Dmel\CG10527 Farnesoic acid O-methyl transferase domain-containing protein in Drosophila melanogaster [Q9W2M4]

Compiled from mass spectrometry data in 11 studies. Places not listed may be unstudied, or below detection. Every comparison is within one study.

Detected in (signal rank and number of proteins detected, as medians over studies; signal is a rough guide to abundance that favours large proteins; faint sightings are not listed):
- larva	#220 of 5100 (2 studies, 160 to 270)
- head	#250 of 5100 (2 studies)
- prepupa	#360 of 6900 (1 study)
- flight muscle	#230 of 2200 (1 study)
- whole body	#390 of 4300 (2 studies, 350 to 430)
- testis	#620 of 5700 (1 study)
- embryo	#460 of 1600 (1 study)
- midgut	#570 of 2400 (1 study)
- S2 cells (Drosophila melanogaster with Cricket paralysis virus)	#660 of 1400 (1 study)
- S2 cells	#720 of 1400 (1 study)

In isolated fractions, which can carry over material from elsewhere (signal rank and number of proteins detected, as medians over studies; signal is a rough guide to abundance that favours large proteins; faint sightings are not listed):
- L2-4 cells, chromatin	#100 of 3400 (1 study)
- L2-4 cells, membranes	#160 of 3900 (1 study)
- L2-4 cells, cytoplasm	#160 of 3300 (1 study)
- L2-4 cells, soluble nuclear extract	#200 of 3800 (1 study)
- L2-4 cells, final pellet	#230 of 3300 (1 study)